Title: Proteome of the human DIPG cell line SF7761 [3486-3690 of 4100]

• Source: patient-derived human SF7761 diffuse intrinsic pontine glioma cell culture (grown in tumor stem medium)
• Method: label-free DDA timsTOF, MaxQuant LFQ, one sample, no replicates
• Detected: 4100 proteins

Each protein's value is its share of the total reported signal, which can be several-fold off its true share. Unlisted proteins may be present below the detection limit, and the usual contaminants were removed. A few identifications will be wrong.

rank	symbol	accession	protein	abundance (ppm)
3486	EPM2AIP1	Q7L775	EPM2A-interacting protein 1	25
3487	RABGGTA	Q92696	Geranylgeranyl transferase type-2 subunit alpha	25
3488	DOCK4	Q8N1I0	Dedicator of cytokinesis protein 4	25
3489	UBE2E2/UBE2E3	Q96LR5	Ubiquitin-conjugating enzyme E2 E2	25
3490	PCDH10	Q9P2E7	Protocadherin-10	25
3491	RCC1L	Q96I51	RCC1-like G exchanging factor-like protein	25
3492	TBK1	Q9UHD2	Serine/threonine-protein kinase TBK1	25
3493	TNS2	Q63HR2	Tensin-2	25
3494	DDX21	Q9NR30	Nucleolar RNA helicase 2	25
3495	TRAF6	Q9Y4K3	TNF receptor-associated factor 6	25
3496	YEATS4	O95619	YEATS domain-containing protein 4	25
3497	MMAB	Q96EY8	Corrinoid adenosyltransferase MMAB	25
3498	AKAP13	Q12802	A-kinase anchor protein 13	25
3499	TMF1	P82094	TATA element modulatory factor	25
3500	SOWAHC	Q53LP3	Ankyrin repeat domain-containing protein SOWAHC	25
3501	ATF7IP	Q6VMQ6	Activating transcription factor 7-interacting protein 1	25
3502	USP22	Q9UPT9	Ubiquitin carboxyl-terminal hydrolase 22	25
3503	WRNIP1	Q96S55	ATPase WRNIP1	25
3504	KIF4A	O95239	Chromosome-associated kinesin KIF4A	25
3505	MFN2	O95140	Mitofusin-2	25
3506	DDX18	Q9NVP1	ATP-dependent RNA helicase DDX18	25
3507	VPS53	Q5VIR6	Vacuolar protein sorting-associated protein 53 homolog	25
3508	FECH	P22830	Ferrochelatase, mitochondrial	25
3509	SIL1	Q9H173	Nucleotide exchange factor SIL1	25
3510	FOCAD	Q5VW36	Focadhesin	25
3511	RFX5	P48382	DNA-binding protein RFX5	25
3512	PIK3C2B	O00750	Phosphatidylinositol 4-phosphate 3-kinase C2 domain-containing subunit beta	25
3513	DIS3	Q9Y2L1	Exosome complex exonuclease RRP44	25
3514	SH3KBP1	Q96B97	SH3 domain-containing kinase-binding protein 1	25
3515	REPIN1	Q9BWE0	DNA-binding protein REPIN1	25
3516	C2CD5	Q86YS7	C2 domain-containing protein 5	25
3517	NOP56	O00567	Nucleolar protein 56	25
3518	SLITRK2	Q9H156	SLIT and NTRK-like protein 2	25
3519	SUGP1	Q8IWZ8	SURP and G-patch domain-containing protein 1	25
3520	MSRB2	Q9Y3D2	Methionine-R-sulfoxide reductase B2, mitochondrial	25
3521	IMPDH1	P20839	Inosine-5'-monophosphate dehydrogenase 1	25
3522	RABL3	Q5HYI8	Rab-like protein 3	24
3523	NF1	P21359	Neurofibromin	24
3524	CD2AP	Q9Y5K6	CD2-associated protein	24
3525	PTPRD	P23468	Receptor-type tyrosine-protein phosphatase delta	24
3526	STRN4	Q9NRL3	Striatin-4	24
3527	TM7SF2	O76062	Delta(14)-sterol reductase TM7SF2	24
3528	DNAJA3	Q96EY1	DnaJ homolog subfamily A member 3, mitochondrial	24
3529	OXR1	Q8N573	Oxidation resistance protein 1	24
3530	GLRX5	Q86SX6	Glutaredoxin-related protein 5, mitochondrial	24
3531	CAMLG	P49069	Guided entry of tail-anchored proteins factor CAMLG	24
3532	APIP	Q96GX9	Methylthioribulose-1-phosphate dehydratase	24
3533	SPTLC2	O15270	Serine palmitoyltransferase 2	24
3534	GMEB1	Q9Y692	Glucocorticoid modulatory element-binding protein 1	24
3535	SRGAP1	Q7Z6B7	SLIT-ROBO Rho GTPase-activating protein 1	24
3536	TFIP11	Q9UBB9	Tuftelin-interacting protein 11	24
3537	SIRT2	Q8IXJ6	NAD-dependent protein deacetylase sirtuin-2	24
3538	CTCF	P49711	Transcriptional repressor CTCF	24
3539	STX7	O15400	Syntaxin-7	24
3540	PNPO	Q9NVS9	Pyridoxine-5'-phosphate oxidase	24
3541	EP300	Q09472	Histone acetyltransferase p300	24
3542	DAG1	Q14118	Dystroglycan 1	24
3543	MAP2K3	P46734	Dual specificity mitogen-activated protein kinase kinase 3	24
3544	LARP4B	Q92615	La-related protein 4B	24
3545	KDM3A	Q9Y4C1	Lysine-specific demethylase 3A	24
3546	RAPH1	Q70E73	Ras-associated and pleckstrin homology domains-containing protein 1	24
3547	KPNA1	P52294	Importin subunit alpha-5	24
3548	HEATR1	Q9H583	HEAT repeat-containing protein 1	24
3549	PAM	P19021	Peptidyl-glycine alpha-amidating monooxygenase	24
3550	SCRN3	Q0VDG4	Secernin-3	24
3551	ECHDC3	Q96DC8	Enoyl-CoA hydratase domain-containing protein 3, mitochondrial	24
3552	RIT2	Q99578	GTP-binding protein Rit2	24
3553	CRELD1	Q96HD1	Protein disulfide isomerase CRELD1	24
3554	PPIH	O43447	Peptidyl-prolyl cis-trans isomerase H	24
3555	UTP25	Q68CQ4	U3 small nucleolar RNA-associated protein 25 homolog	24
3556	NOL9	Q5SY16	Polynucleotide 5'-hydroxyl-kinase NOL9	24
3557	PSMG1	O95456	Proteasome assembly chaperone 1	24
3558	SHC1	P29353	SHC-transforming protein 1	24
3559	EIPR1	Q53HC9	EARP and GARP complex-interacting protein 1	24
3560	GNPTG	Q9UJJ9	N-acetylglucosamine-1-phosphotransferase subunit gamma	24
3561	MED12	Q93074	Mediator of RNA polymerase II transcription subunit 12	24
3562	XPNPEP3	Q9NQH7	Xaa-Pro aminopeptidase 3	24
3563	PDLIM3	Q53GG5	PDZ and LIM domain protein 3	24
3564	ARIH2	O95376	E3 ubiquitin-protein ligase ARIH2	24
3565	ZNF629	Q9UEG4	Zinc finger protein 629	23
3566	OSBPL6	Q9BZF3	Oxysterol-binding protein-related protein 6	23
3567	GNPDA2	Q8TDQ7	Glucosamine-6-phosphate deaminase 2	23
3568	LDB1	Q86U70	LIM domain-binding protein 1	23
3569	PBRM1	Q86U86	Protein polybromo-1	23
3570	VPS36	Q86VN1	Vacuolar protein-sorting-associated protein 36	23
3571	VCPIP1	Q96JH7	Deubiquitinating protein VCPIP1	23
3572	ENDOG	Q14249	Endonuclease G, mitochondrial	23
3573	TPST1	O60507	Protein-tyrosine sulfotransferase 1	23
3574	PIK3CA	P42336	Phosphatidylinositol 4,5-bisphosphate 3-kinase catalytic subunit alpha isoform	23
3575	GTF3C4	Q9UKN8	General transcription factor 3C polypeptide 4	23
3576	CWC27	Q6UX04	Spliceosome-associated protein CWC27 homolog	23
3577	EGLN3	Q9H6Z9	Prolyl hydroxylase EGLN3	23
3578	NINJ1	Q92982	Ninjurin-1	23
3579	RALGAPA1	Q6GYQ0	Ral GTPase-activating protein subunit alpha-1	23
3580	PPCS	Q9HAB8	Phosphopantothenate--cysteine ligase	23
3581	LAMA1	P25391	Laminin subunit alpha-1	23
3582	MCF2L	O15068	Guanine nucleotide exchange factor DBS	23
3583	PKN1	Q16512	Serine/threonine-protein kinase N1	23
3584	PIK3R1	P27986	Phosphatidylinositol 3-kinase regulatory subunit alpha	23
3585	OPTN	Q96CV9	Optineurin	23
3586	MED14	O60244	Mediator of RNA polymerase II transcription subunit 14	23
3587	LMO4	P61968	LIM domain transcription factor LMO4	23
3588	TOE1	Q96GM8	Target of EGR1 protein 1	23
3589	DOCK6	Q96HP0	Dedicator of cytokinesis protein 6	23
3590	PPM1E	Q8WY54	Protein phosphatase 1E	23
3591	PSMD10	O75832	26S proteasome non-ATPase regulatory subunit 10	23
3592	CCDC6	Q16204	Coiled-coil domain-containing protein 6	23
3593	PTPRA	P18433	Receptor-type tyrosine-protein phosphatase alpha	23
3594	CDK16	Q00536	Cyclin-dependent kinase 16	23
3595	MED15	Q96RN5	Mediator of RNA polymerase II transcription subunit 15	23
3596	MRPL14	Q6P1L8	Large ribosomal subunit protein uL14m	23
3597	SNTB2	Q13425	Beta-2-syntrophin	23
3598	IBA57	Q5T440	Iron-sulfur cluster assembly factor IBA57, mitochondrial	23
3599	DMAP1	Q9NPF5	DNA methyltransferase 1-associated protein 1	23
3600	OSGEP	Q9NPF4	tRNA N6-adenosine threonylcarbamoyltransferase	23
3601	TRAM1	Q15629	Translocating chain-associated membrane protein 1	23
3602	PPP2R5A	Q15172	Serine/threonine-protein phosphatase 2A 56 kDa regulatory subunit alpha isoform	23
3603	ATCAY	Q86WG3	Caytaxin	23
3604	MGLL	Q99685	Monoglyceride lipase	23
3605	SURF1	Q15526	Surfeit locus protein 1	23
3606	TRIM16	O95361	Tripartite motif-containing protein 16	23
3607	ILK	Q13418	Scaffold protein ILK	23
3608	MRPL10	Q7Z7H8	Large ribosomal subunit protein uL10m	23
3609	RFTN2	Q52LD8	Raftlin-2	23
3610	TRIM33	Q9UPN9	E3 ubiquitin-protein ligase TRIM33	23
3611	CCDC50	Q8IVM0	Coiled-coil domain-containing protein 50	23
3612	NCAM2	O15394	Neural cell adhesion molecule 2	23
3613	GPHN	Q9NQX3	Gephyrin	23
3614	SMARCA1	P28370	SWI/SNF-related matrix-associated actin-dependent regulator of chromatin subfamily A member 1	23
3615	METTL26	Q96S19	Methyltransferase-like 26	22
3616	RBX1	P62877	E3 ubiquitin-protein ligase RBX1	22
3617	RPS6KA1	Q15418	Ribosomal protein S6 kinase alpha-1	22
3618	MIOS	Q9NXC5	GATOR2 complex protein MIOS	22
3619	OVCA2	Q8WZ82	Esterase OVCA2	22
3620	REPS1	Q96D71	RalBP1-associated Eps domain-containing protein 1	22
3621	STX17	P56962	Syntaxin-17	22
3622	PELO	Q9BRX2	Protein pelota homolog	22
3623	UBE2S	Q16763	Ubiquitin-conjugating enzyme E2 S	22
3624	TRMT1L	Q7Z2T5	tRNA (guanine(27)-N(2))-dimethyltransferase	22
3625	STX4	Q12846	Syntaxin-4	22
3626	SSU72	Q9NP77	RNA polymerase II subunit A C-terminal domain phosphatase SSU72	22
3627	RCN3	Q96D15	Reticulocalbin-3	22
3628	QSOX1	O00391	Sulfhydryl oxidase 1	22
3629	PGM2L1	Q6PCE3	Glucose 1,6-bisphosphate synthase	22
3630	FANCD2	Q9BXW9	Fanconi anemia group D2 protein	22
3631	CLN6	Q9NWW5	Ceroid-lipofuscinosis neuronal protein 6	22
3632	NUFIP2	Q7Z417	FMR1-interacting protein NUFIP2	22
3633	SLITRK3	O94933	SLIT and NTRK-like protein 3	22
3634	PBX1	P40424	Pre-B-cell leukemia transcription factor 1	22
3635	CSNK1E/CSNK1D	P49674	Casein kinase I isoform epsilon	22
3636	NKIRAS2	Q9NYR9	NF-kappa-B inhibitor-interacting Ras-like protein 2	22
3637	CELSR2	Q9HCU4	Cadherin EGF LAG seven-pass G-type receptor 2	22
3638	KIF22	Q14807	Kinesin-like protein KIF22	22
3639	OGFR	Q9NZT2	Opioid growth factor receptor	22
3640	ACAD8	Q9UKU7	Isobutyryl-CoA dehydrogenase, mitochondrial	22
3641	INPP4B	O15327	Inositol polyphosphate 4-phosphatase type II	22
3642	TMEM120A	Q9BXJ8	Transmembrane protein 120A	22
3643	DRG2	P55039	Developmentally-regulated GTP-binding protein 2	22
3644	FYN	P06241	Tyrosine-protein kinase Fyn	22
3645	UGT8	Q16880	2-hydroxyacylsphingosine 1-beta-galactosyltransferase	22
3646	RASSF2	P50749	Ras association domain-containing protein 2	22
3647	CASP8	Q14790	Caspase-8	22
3648	MGAT4A	Q9UM21	Alpha-1,3-mannosyl-glycoprotein 4-beta-N-acetylglucosaminyltransferase A	22
3649	ALG11	Q2TAA5	GDP-Man:Man(3)GlcNAc(2)-PP-Dol alpha-1,2-mannosyltransferase	22
3650	STK38L	Q9Y2H1	Serine/threonine-protein kinase 38-like	22
3651	RETSAT	Q6NUM9	All-trans-retinol 13,14-reductase	22
3652	STON1	Q9Y6Q2	Stonin-1	22
3653	ZNF830	Q96NB3	Zinc finger protein 830	22
3654	GOLM1	Q8NBJ4	Golgi membrane protein 1	22
3655	SCD5	Q86SK9	Stearoyl-CoA desaturase 5	22
3656	METTL3	Q86U44	N(6)-adenosine-methyltransferase catalytic subunit METTL3	21
3657	TPMT	P51580	Thiopurine S-methyltransferase	21
3658	TMEM165	Q9HC07	Putative divalent cation/proton antiporter TMEM165	21
3659	TRUB1	Q8WWH5	Pseudouridylate synthase TRUB1	21
3660	POLE2	P56282	DNA polymerase epsilon subunit 2	21
3661	PDE6D	O43924	Retinal rod rhodopsin-sensitive cGMP 3',5'-cyclic phosphodiesterase subunit delta	21
3662	CACHD1	Q5VU97	VWFA and cache domain-containing protein 1	21
3663	PLEKHM2	Q8IWE5	Pleckstrin homology domain-containing family M member 2	21
3664	NME3	Q13232	Nucleoside diphosphate kinase 3	21
3665	CRACD	Q6ZU35	Capping protein-inhibiting regulator of actin dynamics	21
3666	ZC3HAV1L	Q96H79	Zinc finger CCCH-type antiviral protein 1-like	21
3667	ARID4B	Q4LE39	AT-rich interactive domain-containing protein 4B	21
3668	ABHD13	Q7L211	Protein ABHD13	21
3669	MPDZ	O75970	Multiple PDZ domain protein	21
3670	LZIC	Q8WZA0	Protein LZIC	21
3671	ADGRE5	P48960	Adhesion G protein-coupled receptor E5	21
3672	ITPRIP	Q8IWB1	Inositol 1,4,5-trisphosphate receptor-interacting protein	21
3673	TAF4	O00268	Transcription initiation factor TFIID subunit 4	21
3674	SUN1	O94901	SUN domain-containing protein 1	21
3675	REEP6	Q96HR9	Receptor expression-enhancing protein 6	21
3676	ARID1B	Q8NFD5	AT-rich interactive domain-containing protein 1B	21
3677	HYCC1	Q9BYI3	Hyccin	21
3678	NAV1	Q8NEY1	Neuron navigator 1	21
3679	CHL1	O00533	Neural cell adhesion molecule L1-like protein	21
3680	COL4A1	P02462	Collagen alpha-1(IV) chain	21
3681	ZNF687	Q8N1G0	Zinc finger protein 687	21
3682	SELENOO	Q9BVL4	Protein adenylyltransferase SelO, mitochondrial	21
3683	ZNF318	Q5VUA4	Zinc finger protein 318	21
3684	PTPRJ	Q12913	Receptor-type tyrosine-protein phosphatase eta	21
3685	URGCP	Q8TCY9	Up-regulator of cell proliferation	21
3686	GOLGA4	Q13439	Golgin subfamily A member 4	21
3687	COL12A1	Q99715	Collagen alpha-1(XII) chain	21
3688	OS9	Q13438	Protein OS-9	21
3689	HIGD2A	Q9BW72	HIG1 domain family member 2A, mitochondrial	21
3690	TDP1	Q9NUW8	Tyrosyl-DNA phosphodiesterase 1	21